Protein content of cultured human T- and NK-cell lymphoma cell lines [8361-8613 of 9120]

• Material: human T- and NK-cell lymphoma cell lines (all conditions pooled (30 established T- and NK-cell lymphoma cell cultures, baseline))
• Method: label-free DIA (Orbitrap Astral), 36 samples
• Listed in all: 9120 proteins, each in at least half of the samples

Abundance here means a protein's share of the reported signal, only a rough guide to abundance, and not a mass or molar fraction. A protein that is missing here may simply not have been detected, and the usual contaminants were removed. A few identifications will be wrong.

Protein kinase C zeta type (PRKCZ): 1.7 ppm; Zinc finger X-chromosomal protein (ZFX): 1.7 ppm; GTPase IMAP family member 6 (GIMAP6): 1.7 ppm; Zinc-regulated GTPase metalloprotein activator 1C (ZNG1C/ZNG1E): 1.7 ppm; Immediate early response gene 2 protein (IER2): 1.7 ppm; Transforming growth factor beta regulator 1 (TBRG1): 1.7 ppm; THAP domain-containing protein 1 (THAP1): 1.7 ppm; Aldo-keto reductase family 1 member C3 (AKR1C3): 1.7 ppm; MBT domain-containing protein 1 (MBTD1): 1.7 ppm; Nuclear factor of activated T-cells, cytoplasmic 1 (NFATC1): 1.7 ppm; Transcription factor HIVEP2 (HIVEP2): 1.7 ppm.
UPF0561 protein C2orf68 (C2orf68): 1.7 ppm; ATP-binding cassette sub-family D member 2 (ABCD2): 1.7 ppm; Zinc finger protein 595 (ZNF595): 1.7 ppm; Kelch-like protein 2 (KLHL2): 1.7 ppm; Rho GTPase-activating protein 31 (ARHGAP31): 1.7 ppm; TBCC domain-containing protein 1 (TBCCD1): 1.7 ppm; Palmitoyltransferase ZDHHC18 (ZDHHC18): 1.7 ppm; Zinc finger protein 827 (ZNF827): 1.7 ppm; Voltage-dependent calcium channel subunit alpha-2/delta-1 (CACNA2D1): 1.7 ppm; Protein mono-ADP-ribosyltransferase PARP8 (PARP8): 1.7 ppm; Jerky protein homolog-like (JRKL): 1.7 ppm.
TNFAIP3-interacting protein 3 (TNIP3): 1.7 ppm; Eomesodermin homolog (EOMES): 1.7 ppm; E3 ubiquitin-protein ligase TRIM62 (TRIM62): 1.7 ppm; Cysteine protease ATG4D (ATG4D): 1.7 ppm; Bifunctional peptidase and (3S)-lysyl hydroxylase JMJD7 (JMJD7): 1.7 ppm; Zinc finger protein 407 (ZNF407): 1.7 ppm; Spectrin beta chain, erythrocytic (SPTB): 1.7 ppm; Zinc finger protein 40 (HIVEP1): 1.7 ppm; Zinc finger and SCAN domain-containing protein 29 (ZSCAN29): 1.7 ppm; G patch domain-containing protein 3 (GPATCH3): 1.7 ppm; UV-stimulated scaffold protein A (UVSSA): 1.7 ppm.
GTP-binding protein GEM (GEM): 1.7 ppm; Integrin alpha-6 (ITGA6): 1.6 ppm; Alpha-L-iduronidase (IDUA): 1.6 ppm; SH2 domain-containing adapter protein B (SHB): 1.6 ppm; APC membrane recruitment protein 2 (AMER2): 1.6 ppm; Zinc finger BED domain-containing protein 2 (ZBED2): 1.6 ppm; WASP homolog-associated protein with actin, membranes and microtubules (WHAMM): 1.6 ppm; Carboxypeptidase Q (CPQ): 1.6 ppm; Histone-lysine N-methyltransferase SETDB2 (SETDB2): 1.6 ppm; ETS translocation variant 5 (ETV5): 1.6 ppm; Glioma pathogenesis-related protein 1 (GLIPR1): 1.6 ppm.
RNA binding protein fox-1 homolog 2 (RBFOX2): 1.6 ppm; SH3 domain-binding protein 5 (SH3BP5): 1.6 ppm; 5'-3' DNA helicase ZGRF1 (ZGRF1): 1.6 ppm; Major centromere autoantigen B (CENPB): 1.6 ppm; Serine/threonine-protein kinase MARK1 (MARK1): 1.6 ppm; Zinc finger protein 587 (ZNF587): 1.6 ppm; CREB/ATF bZIP transcription factor (CREBZF): 1.6 ppm; E3 ubiquitin-protein ligase SH3RF2 (SH3RF2): 1.6 ppm; 3',5'-cyclic-AMP phosphodiesterase 4B (PDE4B): 1.6 ppm; Carbohydrate sulfotransferase 10 (CHST10): 1.6 ppm; Transmembrane protein 134 (TMEM134): 1.6 ppm.
Uncharacterized protein C12orf60 (C12orf60): 1.6 ppm; Ankyrin repeat and SOCS box protein 7 (ASB7): 1.6 ppm; Ceramide kinase (CERK): 1.6 ppm; E3 ubiquitin-protein ligase TRAIP (TRAIP): 1.6 ppm; Metastasis-associated in colon cancer protein 1 (MACC1): 1.6 ppm; Forkhead box protein O3B (FOXO3B): 1.6 ppm; D-glucuronyl C5-epimerase (GLCE): 1.6 ppm; Integrin alpha-5 (ITGA5): 1.6 ppm; Mitochondrial import inner membrane translocase subunit Tim23 (TIMM23): 1.6 ppm; Intermediate filament family orphan 2 (IFFO2): 1.6 ppm; Actin-like protein 8 (ACTL8): 1.6 ppm.
Protein FAM110A (FAM110A): 1.6 ppm; Coagulation factor XIII A chain (F13A1): 1.6 ppm; TBC1 domain family member 2A (TBC1D2): 1.6 ppm; C-type lectin domain family 2 member B (CLEC2B): 1.6 ppm; Methyl-CpG-binding domain protein 6 (MBD6): 1.6 ppm; Transmembrane protein 161B (TMEM161B): 1.6 ppm; Telomeric repeat-binding factor 1 (TERF1): 1.6 ppm; Kelch-like protein 28 (KLHL28): 1.6 ppm; ATP-dependent DNA helicase PIF1 (PIF1): 1.6 ppm; Forkhead box protein O3 (FOXO3): 1.6 ppm; Dol-P-Man:Man(7)GlcNAc(2)-PP-Dol alpha-1,6-mannosyltransferase (ALG12): 1.6 ppm.
Ankyrin repeat and LEM domain-containing protein 1 (ANKLE1): 1.6 ppm; Transmembrane protein 39B (TMEM39B): 1.6 ppm; Uncharacterized protein KIAA0232 (KIAA0232): 1.6 ppm; Uncharacterized protein C2orf42 (C2orf42): 1.6 ppm; Plasminogen activator inhibitor 2 (SERPINB2): 1.6 ppm; E3 ubiquitin-protein ligase MARCHF6 (MARCHF6): 1.6 ppm; Rhomboid-related protein 4 (RHBDD1): 1.6 ppm; Laforin (EPM2A): 1.6 ppm; Retinoic acid early transcript 1E (RAET1E): 1.6 ppm; Lysosomal cobalamin transporter ABCD4 (ABCD4): 1.5 ppm; Transcription factor E3 (TFE3): 1.5 ppm.
Long-chain fatty acid transport protein 1 (SLC27A1): 1.5 ppm; StAR-related lipid transfer protein 5 (STARD5): 1.5 ppm; Membrane-bound glycerophospholipid O-acyltransferase 2 (MBOAT2): 1.5 ppm; Nuclear receptor-binding protein 2 (NRBP2): 1.5 ppm; Microtubule-associated serine/threonine-protein kinase 4 (MAST4): 1.5 ppm; Josephin-1 (JOSD1): 1.5 ppm; Pleckstrin homology domain-containing family M member 1 (PLEKHM1): 1.5 ppm; tRNA-dihydrouridine(20a/20b) synthase [NAD(P)+]-like (DUS4L): 1.5 ppm; Protein S100-A13 (S100A13): 1.5 ppm; Ubinuclein-2 (UBN2): 1.5 ppm; Glycoprotein integral membrane protein 1 (GINM1): 1.5 ppm.
Protein O-linked-mannose beta-1,4-N-acetylglucosaminyltransferase 2 (POMGNT2): 1.5 ppm; Unconventional myosin-Vb (MYO5B): 1.5 ppm; Adenylate cyclase type 3 (ADCY3): 1.5 ppm; Gelsolin (GSN): 1.5 ppm; Zinc finger and BTB domain-containing protein 44 (ZBTB44): 1.5 ppm; Zinc finger protein PLAGL2 (PLAGL2): 1.5 ppm; Zinc finger E-box-binding homeobox 2 (ZEB2): 1.5 ppm; Ubiquitin carboxyl-terminal hydrolase 45 (USP45): 1.5 ppm; Zinc finger protein GLI4 (GLI4): 1.5 ppm; Alpha/beta hydrolase domain-containing protein 17C (ABHD17C): 1.5 ppm; OCIA domain-containing protein 2 (OCIAD2): 1.5 ppm.
Interleukin-27 receptor subunit alpha (IL27RA): 1.5 ppm; Rho guanine nucleotide exchange factor 39 (ARHGEF39): 1.5 ppm; Zinc finger protein 655 (ZNF655): 1.5 ppm; ETS-related transcription factor Elf-4 (ELF4): 1.5 ppm; Protocadherin Fat 2 (FAT2): 1.5 ppm; Centromere protein T (CENPT): 1.5 ppm; Centrosomal protein of 295 kDa (CEP295): 1.5 ppm; Zinc finger protein 576 (ZNF576): 1.5 ppm; Phosphatidylinositol 4-phosphate 5-kinase type-1 gamma (PIP5K1C): 1.5 ppm; Tetratricopeptide repeat protein 32 (TTC32): 1.5 ppm; Protein GREB1 (GREB1): 1.5 ppm.
Src kinase-associated phosphoprotein 1 (SKAP1): 1.5 ppm; Reticulon-2 (RTN2): 1.5 ppm; Protein sel-1 homolog 3 (SEL1L3): 1.5 ppm; ETS domain-containing protein Elk-3 (ELK3): 1.5 ppm; NF-kappa-B inhibitor zeta (NFKBIZ): 1.5 ppm; Phosphatidylcholine:ceramide cholinephosphotransferase 2 (SGMS2): 1.5 ppm; Lysine-rich coiled-coil protein 1 (KRCC1): 1.5 ppm; Acyl-coenzyme A thioesterase 11 (ACOT11): 1.4 ppm; Ataxin-7-like protein 3 (ATXN7L3): 1.4 ppm; Ubiquitin-like protein 3 (UBL3): 1.4 ppm; Tsukushi (TSKU): 1.4 ppm.
GPI inositol-deacylase (PGAP1): 1.4 ppm; Ephrin type-B receptor 1 (EPHB1): 1.4 ppm; Myb/SANT-like DNA-binding domain-containing protein 4 (MSANTD4): 1.4 ppm; Phosphatidylglycerophosphatase and protein-tyrosine phosphatase 1 (PTPMT1): 1.4 ppm; Uridine diphosphate glucose pyrophosphatase NUDT14 (NUDT14): 1.4 ppm; MutS protein homolog 5 (MSH5): 1.4 ppm; Phosphatidylinositol N-acetylglucosaminyltransferase subunit A (PIGA): 1.4 ppm; Trafficking kinesin-binding protein 1 (TRAK1): 1.4 ppm; Zinc finger BED domain-containing protein 6 (ZBED6): 1.4 ppm; GTPase IMAP family member 8 (GIMAP8): 1.4 ppm; Uncharacterized protein KIAA1671 (KIAA1671): 1.4 ppm.
Phosphatidylinositol 3-kinase regulatory subunit gamma (PIK3R3): 1.4 ppm; Interferon-induced GTP-binding protein Mx2 (MX2): 1.4 ppm; Interleukin-15 receptor subunit alpha (IL15RA): 1.4 ppm; Inositol-3-phosphate synthase 1 (ISYNA1): 1.4 ppm; Intraflagellar transport protein 70A (IFT70A): 1.4 ppm; Centlein (CNTLN): 1.4 ppm; Centrosomal protein of 85 kDa-like (CEP85L): 1.4 ppm; Amyloid-beta A4 precursor protein-binding family A member 2 (APBA2): 1.4 ppm; Junctional adhesion molecule B (JAM2): 1.4 ppm; MICOS complex subunit MIC26 (APOO): 1.4 ppm; Desmoglein-2 (DSG2): 1.4 ppm.
DnaJ homolog subfamily C member 18 (DNAJC18): 1.4 ppm; Butyrophilin subfamily 3 member A2 (BTN3A2): 1.4 ppm; Junctional cadherin 5-associated protein (JCAD): 1.4 ppm; Zinc finger MYND domain-containing protein 11 (ZMYND11): 1.4 ppm; Protein NATD1 (NATD1): 1.4 ppm; DCN1-like protein 3 (DCUN1D3): 1.4 ppm; Long-chain fatty acid transport protein 3 (SLC27A3): 1.4 ppm; Polypeptide N-acetylgalactosaminyltransferase 6 (GALNT6): 1.4 ppm; Adenylosuccinate synthetase isozyme 1 (ADSS1): 1.4 ppm; Tumor necrosis factor receptor superfamily member 4 (TNFRSF4): 1.4 ppm; Sodium/hydrogen exchanger 9 (SLC9A9): 1.4 ppm.
Anaphase-promoting complex subunit 11 (ANAPC11): 1.4 ppm; Zinc finger protein 275 (ZNF275): 1.4 ppm; Ubiquitin carboxyl-terminal hydrolase MINDY-2 (MINDY2): 1.4 ppm; Ferredoxin-fold anticodon-binding domain-containing protein 1 (FDXACB1): 1.4 ppm; Spermatogenesis-associated protein 2-like protein (SPATA2L): 1.4 ppm; Mitochondrial inner membrane protease ATP23 homolog (ATP23): 1.4 ppm; Solute carrier family 25 member 32 (SLC25A32): 1.4 ppm; NEDD4-binding protein 2-like 1 (N4BP2L1): 1.4 ppm; Prostaglandin E2 receptor EP4 subtype (PTGER4): 1.4 ppm; Natural resistance-associated macrophage protein 2 (SLC11A2): 1.4 ppm; Protein Smaug homolog 1 (SAMD4A): 1.4 ppm.
Tafazzin (TAFAZZIN): 1.4 ppm; Protein tyrosine phosphatase domain-containing protein 1 (PTPDC1): 1.4 ppm; Uncharacterized protein MISP3 (MISP3): 1.4 ppm; SEC14-like protein 2 (SEC14L2): 1.4 ppm; Zinc finger-containing ubiquitin peptidase 1 (ZUP1): 1.4 ppm; Probable phospholipid-transporting ATPase IM (ATP8B4): 1.4 ppm; Tumor necrosis factor receptor superfamily member 19L (RELT): 1.4 ppm; Protein phosphatase 1 regulatory subunit 15B (PPP1R15B): 1.3 ppm; Tau-tubulin kinase 2 (TTBK2): 1.3 ppm; Zinc finger protein with KRAB and SCAN domains 4 (ZKSCAN4): 1.3 ppm; Protein LIAT1 (LIAT1): 1.3 ppm.
Zinc finger protein 90 homolog (ZFP90): 1.3 ppm; Hepatitis A virus cellular receptor 2 (HAVCR2): 1.3 ppm; Solute carrier family 66 member 3 (SLC66A3): 1.3 ppm; Vimentin-type intermediate filament-associated coiled-coil protein (VMAC): 1.3 ppm; Osteopontin (SPP1): 1.3 ppm; Scm-like with four MBT domains protein 2 (SFMBT2): 1.3 ppm; FYVE, RhoGEF and PH domain-containing protein 6 (FGD6): 1.3 ppm; U7 snRNA-associated Sm-like protein LSm10 (LSM10): 1.3 ppm; Centrobin (CNTROB): 1.3 ppm; Synaptopodin (SYNPO): 1.3 ppm; SUN domain-containing protein 1 (SUN1): 1.3 ppm.
Purine nucleoside phosphorylase LACC1 (LACC1): 1.3 ppm; F-box only protein 41 (FBXO41): 1.3 ppm; Refilin-B (RFLNB): 1.3 ppm; KN motif and ankyrin repeat domain-containing protein 2 (KANK2): 1.3 ppm; Neuron navigator 2 (NAV2): 1.3 ppm; HUWE1-associated protein modifying stress responses 1 (HAPSTR1): 1.3 ppm; Leucine-rich repeats and immunoglobulin-like domains protein 1 (LRIG1): 1.3 ppm; Serine/arginine-rich splicing factor 8 (SRSF8): 1.3 ppm; HERV-H LTR-associating protein 2 (HHLA2): 1.3 ppm; Protein phosphatase 1M (PPM1M): 1.3 ppm; Pleckstrin homology-like domain family B member 1 (PHLDB1): 1.3 ppm.
Leucine-rich repeats and immunoglobulin-like domains protein 2 (LRIG2): 1.3 ppm; Rho guanine nucleotide exchange factor TIAM2 (TIAM2): 1.3 ppm; Zinc finger protein 431 (ZNF431): 1.3 ppm; Zinc finger protein OZF (ZNF146): 1.3 ppm; Capping protein-inhibiting regulator of actin dynamics (CRACD): 1.3 ppm; PR domain zinc finger protein 15 (PRDM15): 1.3 ppm; Protein FAM13B (FAM13B): 1.3 ppm; Pecanex-like protein 3 (PCNX3): 1.3 ppm; CAP-Gly domain-containing linker protein 4 (CLIP4): 1.3 ppm; Sphingosine kinase 1 (SPHK1): 1.3 ppm; Zinc finger protein 143 (ZNF143): 1.3 ppm.
Putative E3 ubiquitin-protein ligase UNKL (UNKL): 1.3 ppm; Mitochondrial thiamine pyrophosphate carrier (SLC25A19): 1.3 ppm; Piezo-type mechanosensitive ion channel component 1 (PIEZO1): 1.3 ppm; Intraflagellar transport protein 43 homolog (IFT43): 1.3 ppm; RE1-silencing transcription factor (REST): 1.3 ppm; Dual specificity protein phosphatase 6 (DUSP6): 1.3 ppm; Oxidative stress-responsive serine-rich protein 1 (OSER1): 1.3 ppm; Tectonic-like complex member MKS1 (MKS1): 1.3 ppm; Basic helix-loop-helix ARNT-like protein 1 (BMAL1): 1.3 ppm; Melanotransferrin (MELTF): 1.3 ppm; Cytochrome c oxidase assembly factor 1 homolog (COA1): 1.3 ppm.
GTPase RhebL1 (RHEBL1): 1.3 ppm; RILP-like protein 1 (RILPL1): 1.3 ppm; Zinc finger protein 227 (ZNF227): 1.3 ppm; Urokinase plasminogen activator surface receptor (PLAUR): 1.3 ppm; Centromere protein L (CENPL): 1.3 ppm; Transcriptional regulator Kaiso (ZBTB33): 1.3 ppm; Src-like-adapter (SLA): 1.3 ppm; Dual specificity protein phosphatase 10 (DUSP10): 1.3 ppm; Coiled-coil domain-containing protein 126 (CCDC126): 1.3 ppm; Manganese-dependent ADP-ribose/CDP-alcohol diphosphatase (ADPRM): 1.3 ppm; 85/88 kDa calcium-independent phospholipase A2 (PLA2G6): 1.3 ppm.
Catenin delta-1 (CTNND1): 1.3 ppm; RNA exonuclease 5 (REXO5): 1.3 ppm; Mitogen-activated protein kinase kinase kinase 21 (MAP3K21): 1.3 ppm; Eukaryotic translation initiation factor 2-alpha kinase 3 (EIF2AK3): 1.3 ppm; Matrix-remodeling-associated protein 7 (MXRA7): 1.3 ppm; Shieldin complex subunit 2 (SHLD2): 1.3 ppm; Palmitoyltransferase ZDHHC21 (ZDHHC21): 1.3 ppm; Palmitoyltransferase ZDHHC14 (ZDHHC14): 1.3 ppm; Zinc finger protein 219 (ZNF219): 1.3 ppm; Terminal nucleotidyltransferase 4A (TENT4A): 1.2 ppm; Sorting nexin-33 (SNX33): 1.2 ppm.